Small extracellular vesicles versus soluble host cell protein from late death-phase CHO-K1 cultures

CHO-K1 cells were grown in serum-free suspension batch culture in bioreactors until viability fell to about 60%. From this broth, small extracellular vesicles were pelleted at 100,000 g after 0.22 µm filtration. The soluble proteins remaining after vesicle depletion were collected by ultrafiltration and acetone precipitation.

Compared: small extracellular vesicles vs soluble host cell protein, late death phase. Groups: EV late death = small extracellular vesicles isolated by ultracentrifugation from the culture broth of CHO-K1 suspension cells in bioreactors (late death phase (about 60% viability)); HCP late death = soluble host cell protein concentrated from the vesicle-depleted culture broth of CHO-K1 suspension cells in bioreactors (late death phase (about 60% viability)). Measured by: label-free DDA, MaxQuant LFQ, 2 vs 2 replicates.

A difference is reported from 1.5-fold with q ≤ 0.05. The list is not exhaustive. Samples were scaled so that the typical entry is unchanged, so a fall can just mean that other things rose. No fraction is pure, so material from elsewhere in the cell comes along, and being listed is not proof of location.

Of 495 proteins compared, 102 were higher and 178 lower in “EV late death” than in “HCP late death”.

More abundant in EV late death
Gene name,Protein,Factor,Replicates agreeing
I79_009786,T-complex protein 1 subunit alpha,16x,2/2
Aars,"Alanine--tRNA ligase, cytoplasmic",15x,2/2
Serpinh1,,13x,2/2
I79_017372,Fibronectin,13x,2/2
Fasn,Fatty acid synthase,13x,2/2
Cct5,T-complex protein 1 subunit epsilon,13x,2/2
Cct3,T-complex protein 1 subunit gamma,11x,2/2
H671_2g5970,Myosin-9,8.6x,2/2
Cct2,T-complex protein 1 subunit beta,8.3x,2/2
Actn1,,8x,2/2
Pxdn,Peroxidasin,7.9x,2/2
Emilin1,EMILIN-1,7.3x,2/2
I79_022098,Ferritin,6.7x,2/2
Flnb,"Filamin, beta",6.6x,2/2
I79_005430,Alpha-mannosidase,6.2x,2/2
Lamb1,,5.4x,2/2
Tinagl1,Tubulointerstitial nephritis antigen-like,4.9x,2/2
I79_018113,Nidogen-1,4.2x,2/2

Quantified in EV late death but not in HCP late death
Gene name,Name,Replicates detected
I79_020269,EGF-containing fibulin-like extracellular matrix protein 1,2/2
Mvp,,2/2
H2afv,Histone H2A,2/2
Pdcd6ip,,2/2
I79_000779,T-complex protein 1 subunit theta,2/2
I79_008649,T-complex protein 1 subunit delta,2/2
Rpsa,,2/2
H671_8g19533,T-complex protein 1 subunit eta,2/2
Cct6a,T-complex protein 1 subunit zeta,2/2
H671_3g8716,60S ribosomal protein L13,2/2
LOC100757539,Histone H2A,2/2
Rpl8,Large ribosomal subunit protein uL2,2/2
Col12a1,Collagen alpha-1(XII) chain,2/2
Atp6v1g1,V-type proton ATPase subunit G,2/2
Aldh16a1,Aldehyde dehydrogenase family 16 member A1,2/2
Rps27,40S ribosomal protein S27,2/2
Dctn2,Dynactin subunit 2,2/2
I79_021945,Pre-mRNA-processing factor 19,2/2
Arpc1b,Actin-related protein 2/3 complex subunit,2/2
Cse1l,Exportin-2,2/2
Actr1a,"ARP1 actin-related protein 1A, centractin alpha",2/2
Myh10,Myosin-10,2/2
Rpl3,Large ribosomal subunit protein uL3,2/2
I79_022062,Out at first protein homolog,2/2
H671_xg20754,Filamin-A,2/2
Clta,,2/2
Znrd2,Protein ZNRD2,2/2
Yars,Tyrosine--tRNA ligase,2/2
H671_3g9463,Kinesin-like protein,2/2
I79_020190,General vesicular transport factor p115,2/2
Snrnp70,U1 small nuclear ribonucleoprotein 70 kDa,2/2
I79_013434,Endoplasmic reticulum resident protein ERp44,2/2
Phgdh,D-3-phosphoglycerate dehydrogenase,2/2
C1qtnf5,C1q and tumor necrosis factor related protein 5,2/2
Sars1,"Serine--tRNA ligase, cytoplasmic",2/2
Rpl23,Large ribosomal subunit protein uL14,2/2
H671_1g3330,Tubulin beta chain,2/2
Sfpq,,2/2
Rtcb,tRNA-splicing ligase RtcB homolog,2/2
Cops7a,COP9 signalosome complex subunit 7a,2/2
Atp6v1b2,Vacuolar proton pump subunit B,2/2
I79_011108,14-3-3 protein eta,2/2
I79_002670,Cullin-associated NEDD8-dissociated protein 1,2/2
Copg1,Coatomer subunit gamma,2/2
Atp6v1a,V-type proton ATPase catalytic subunit A,2/2
Gart,Trifunctional purine biosynthetic protein adenosine-3,2/2
Blvrb,,2/2
Api5,,2/2
Rnh1,Ribonuclease inhibitor,2/2
Crip2,,2/2
I79_021855,F-actin-capping protein subunit alpha,2/2
Rpl11,Large ribosomal subunit protein uL5,2/2
Psmd7,26S proteasome non-ATPase regulatory subunit 7,2/2
Abce1,ATP-binding cassette sub-family E member 1,2/2
LOC100765163,D-dopachrome decarboxylase,2/2
Scpep1,Carboxypeptidase,2/2
I79_017852,Small ribosomal subunit protein uS4,2/2
G6pdx,Glucose-6-phosphate 1-dehydrogenase,2/2
Nampt,,2/2
Strap,,2/2
I79_023615,"Procollagen-lysine,2-oxoglutarate 5-dioxygenase 1",2/2
I79_002708,Phosphoribosylformylglycinamidine synthase,2/2
I79_023340,Amino acid transporter heavy chain SLC3A2,2/2
Wars1,"Tryptophan--tRNA ligase, cytoplasmic",2/2
Itgb1,Integrin beta,2/2
I79_020389,"Spectrin alpha chain, brain",2/2
I79_014850,Poly [ADP-ribose] polymerase,2/2
Cops8,COP9 signalosome complex subunit 8,2/2
Ppt1,Palmitoyl-protein thioesterase 1,2/2
Dpysl2,Dihydropyrimidinase-related protein 2,2/2
Rpl18a,60S ribosomal protein L18a,2/2
Pycr3,Pyrroline-5-carboxylate reductase 3,2/2
I79_024197,Lactadherin,2/2
Sptbn1,,2/2
Eif4e,,2/2
AIMP2,Aminoacyl tRNA synthase complex-interacting multifunctional protein 2,2/2
I79_022378,Ras GTPase-activating-like protein IQGAP1,2/2
Bmp1,Metalloendopeptidase,2/2
I79_013440,Calcitonin gene-related peptide type 1 receptor,2/2
Qars1,Glutamine--tRNA ligase,2/2
Rpl24,,2/2
H671_5g13885,Cytoplasmic dynein 1 heavy chain 1-like protein,2/2
Nop56,Nucleolar protein 56,2/2
Asah1,Acid ceramidase,2/2

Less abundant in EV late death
Symbol,Description,Factor,Replicates agreeing
Nolc1,Nucleolar and coiled-body phosphoprotein 1 isoform X1,170x,2/2
I79_012808,Suprabasin,140x,2/2
Eif4b,Eukaryotic translation initiation factor 4B,130x,2/2
I79_011286,Microtubule-associated protein,68x,2/2
H671_3g8828,Drebrin,48x,2/2
Cald1,,15x,2/2
Pebp1,Phosphatidylethanolamine-binding protein 1,13x,2/2
I79_003745,Beta-2-microglobulin,10x,2/2
Mapre1,,10x,2/2
H671_1g1302,"Spectrin beta chain, brain 1 isoform 1",9.6x,2/2
Sdc4,Syndecan,8.1x,2/2
Ppib,Peptidyl-prolyl cis-trans isomerase,8.1x,2/2
Igfbp4,Insulin-like growth factor-binding protein 4,7.9x,2/2
H671_3g9525,Calreticulin,7.8x,2/2
Arhgdia,Rho GDP-dissociation inhibitor 1,7.3x,2/2
I79_007707,Retinoic acid receptor responder protein 2,7.2x,2/2
I79_022400,Nucleolin,7.2x,2/2
Akr1b1,aldose reductase,5.9x,2/2
Psmd9,26S proteasome non-ATPase regulatory subunit 9,5.7x,2/2
H671_4g12093,Large ribosomal subunit protein eL29,5.1x,2/2
Ywhab,,4.6x,2/2

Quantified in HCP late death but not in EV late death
Gene,Protein name,Replicates detected
EIF3A,Eukaryotic translation initiation factor 3 subunit A,2/2
H671_1g3499,"Lamina-associated polypeptide 2, isoforms beta/delta/epsilon/gamma",2/2
Sh3bgrl,SH3 domain-binding glutamic acid-rich-like protein,2/2
I79_007934,Hematological and neurological expressed 1-like protein,2/2
Pdap1,28 kDa heat- and acid-stable phosphoprotein,2/2
I79_022432,Serine/arginine repetitive matrix protein 2,2/2
I79_003696,Bcl-2-associated transcription factor 1,2/2
I79_023202,Endothelial differentiation-related factor 1,2/2
Dag1,,2/2
I79_013664,Treacle protein,2/2
I79_016312,Protein phosphatase 1 regulatory subunit,2/2
Mydgf,Myeloid derived growth factor,2/2
Psip1,PC4 and SFRS1-interacting protein,2/2
I79_008200,Scaffold attachment factor B1,2/2
Cttn,Src substrate cortactin,2/2
Abcf1,ATP-binding cassette sub-family F member 1,2/2
I79_025566,Microtubule-associated protein 6,2/2
Shisa5,Protein shisa-5,2/2
I79_006176,Calpastatin,2/2
I79_004785,Septin-9,2/2
I79_020971,Nucleophosmin,2/2
LOC100763833,C-C motif chemokine,2/2
Prrc2a,,2/2
Atp5if1,"ATPase inhibitor, mitochondrial",2/2
H671_1g1705,Drebrin-like protein,2/2
H671_3g10407,Golgi membrane protein 1,2/2
Prkcsh,,2/2
Stx12,Syntaxin-12,2/2
I79_018788,DNA topoisomerase 2,2/2
I79_020976,Sister chromatid cohesion protein PDS5-like A,2/2
I79_002401,THO complex subunit 4,2/2
Hirip3,HIRA-interacting protein 3,2/2
Szrd1,,2/2
LOC100753254,Glutathione S-transferase,2/2
Ccdc124,Coiled-coil domain containing 124,2/2
I79_018423,Craniofacial development protein 1,2/2
Fam3c,FAM3 metabolism regulating signaling molecule C,2/2
I79_001079,Zinc finger protein 830,2/2
I79_014208,Putative G-protein coupled receptor 111,2/2
Rsl1d1,Ribosomal L1 domain-containing protein 1,2/2
Rrp9,U3 small nucleolar RNA-interacting protein 2,2/2
H671_3g8630,Rho GTPase-activating protein 17,2/2
I79_022666,Antigen KI-67,2/2
Cstb,Cystatin-B,2/2
Epb41l2,Band 4.1-like protein 2,2/2
I79_006060,Nucleolar RNA helicase 2,2/2
Eif4g1,,2/2
Arpp19,,2/2
I79_017600,U4/U6.U5 tri-snRNP-associated protein 1,2/2
I79_000611,Protein phosphatase inhibitor 2,2/2
I79_004546,BolA-like protein 1,2/2
Lima1,LIM domain and actin binding 1,2/2
Pdlim5,,2/2
I79_008171,Hepatoma-derived growth factor-related protein 2,2/2
Mix23,Protein MIX23,2/2
I79_013410,Apoptotic chromatin condensation inducer in the nucleus,2/2
I79_019425,Apoptosis-associated speck-like protein containing a CARD,2/2
I79_007198,Thyroid hormone receptor-associated protein 3,2/2
I79_011831,Sister chromatid cohesion protein PDS5-like B,2/2
Cwc15,Spliceosome-associated protein CWC15 homolog,2/2
Cdh9,Cadherin-9,2/2
I79_019514,Ataxin-2-like protein,2/2
LOC100755061,Swi5-dependent recombination DNA repair protein 1 homolog,2/2
I79_015721,Biorientation of chromosomes in cell division protein 1-like,2/2
Eif2a,Eukaryotic translation initiation factor 2A,2/2
H671_4g11589,Density-regulated protein,2/2
Cyb5a,,2/2
Cacybp,Calcyclin-binding protein,2/2
I79_005983,Centrosomal protein of 170 kDa,2/2
H671_7g18832,Hematological and neurological expressed 1 protein,2/2
I79_006898,Uncharacterized protein KIAA1522,2/2
Ilf3,Interleukin enhancer-binding factor 3,2/2
Caprin1,,2/2
Ssrp1,FACT complex subunit SSRP1,2/2
Ddx46,,2/2
Rnaset2b,,2/2
Dnttip2,Deoxynucleotidyltransferase terminal-interacting protein 2,2/2
Psph,,2/2
H671_1g3085,Ubiquitin carboxyl-terminal hydrolase,2/2
Aplp2,,2/2
I79_007123,non-specific serine/threonine protein kinase,2/2
Cbx5,,2/2
Pafah1b3,,2/2
Gss,Glutathione synthetase,2/2
Mapt,Microtubule-associated protein,2/2
Ndufv3,"NADH dehydrogenase [ubiquinone] flavoprotein 3, mitochondrial",2/2
Gtf2f1,Transcription initiation factor IIF subunit alpha,2/2
I79_008539,Magnesium-dependent phosphatase 1,2/2
I79_013513,Partner of Y14 and mago,2/2
Pcmt1,Protein-L-isoaspartate O-methyltransferase,2/2
I79_016855,Peptidyl-prolyl cis-trans isomerase,2/2
Aimp1,,2/2
Gmfb,,2/2
Thoc2,,2/2
I79_006739,60S ribosomal protein L4,2/2
I79_024140,Arpin,2/2
I79_008577,Syndecan,2/2
I79_005480,U2 small nuclear ribonucleoprotein A,2/2
Txlna,Alpha-taxilin,2/2
Dpt,Dermatopontin,2/2
I79_004977,RNA-binding protein 10,2/2
Alcam,CD166 antigen,2/2
Galm,Aldose 1-epimerase,2/2
I79_012731,BAT2 domain-containing protein 1,2/2
Tnfsf9,"Tumor necrosis factor (ligand) superfamily, member 9",2/2
I79_016957,Anillin,2/2
I79_004399,Neural cell adhesion molecule 1,2/2
Pold3,DNA polymerase delta subunit 3,2/2
H671_1g3086,LIM domain only protein 7,2/2
Dpp3,Dipeptidyl peptidase 3,2/2
I79_014595,Lysosomal Pro-X carboxypeptidase,2/2
Ubap2,,2/2
I79_003120,RNA-binding protein 28,2/2
H671_4g12443,Beta-galactosidase,2/2
Arfgap3,ADP-ribosylation factor GTPase-activating protein 3,2/2
H671_2g5647,Twinfilin-1,2/2
I79_003540,N-alpha-acetyltransferase 50,2/2
Pfn2,Profilin,2/2
H671_3g9963,Deoxyribonuclease-2-alpha,2/2
Fam50a,,2/2
Hexim1,Hexamethylene bis-acetamide inducible 1,2/2
Adi1,Acireductone dioxygenase,2/2
Hmox1,Heme oxygenase,2/2
Nutf2,Nuclear transport factor 2,2/2
I79_013363,EF-hand calcium-binding domain-containing protein 5,2/2
Cdv3,,2/2
I79_013464,182 kDa tankyrase-1-binding protein,2/2
Nedd8,Ubiquitin-like protein NEDD8,2/2
Eif2b4,Translation initiation factor eIF2B subunit delta,2/2
I79_020139,Neudesin,2/2
Aspscr1,Tether containing UBX domain for GLUT4,2/2
I79_023393,Semaphorin-4B,2/2
I79_012655,DNA-directed RNA polymerase I subunit RPA34,2/2
I79_012084,Serine/arginine repetitive matrix protein 1,2/2
Washc2,"Family with sequence similarity 21, member C",2/2
Adm,Pro-adrenomedullin,2/2
Ppp1r18,Phostensin,2/2
I79_006735,Zinc finger CCCH domain-containing protein 13,2/2
Mdc1,Mediator of DNA damage checkpoint protein 1,2/2
I79_024859,Golgi membrane protein 1,2/2
Eif2s2,Eukaryotic translation initiation factor 2 subunit 2,2/2
H671_7g18419,Brain-specific serine protease 4-like protein,2/2
Ada,Adenosine deaminase,2/2
Crk,,2/2
Rbbp6,E3 ubiquitin-protein ligase RBBP6,2/2
I79_002267,RNA binding motif protein 34,2/2
I79_015746,AP2-associated protein kinase 1,2/2
H671_5g15172,Perilipin,2/2
I79_013736,Thioredoxin domain-containing protein 17,2/2
Stx7,,2/2
Zc3h14,Zinc finger CCCH domain-containing protein 14,2/2
Chid1,,2/2
I79_011045,Afadin,2/2
Dynll2,Dynein light chain,2/2
Galnt7,Polypeptide N-acetylgalactosaminyltransferase,2/2
H671_1g1174,CDKN2A-interacting protein,2/2
I79_020184,Ribosomal RNA processing protein 1-like B,2/2

The vesicle fraction is richer in cytosolic machinery: all eight subunits of the CCT chaperonin, tRNA ligases, fatty acid synthase, myosin-9, filamin and the exosome-associated protein ALIX. The soluble fraction contains nuclear proteins such as Nolc1, treacle and Bclaf1 together with secreted proteins such as IGFBP4, beta-2-microglobulin and chemerin (Rarres2). The nuclear proteins in the medium most likely come from dying cells.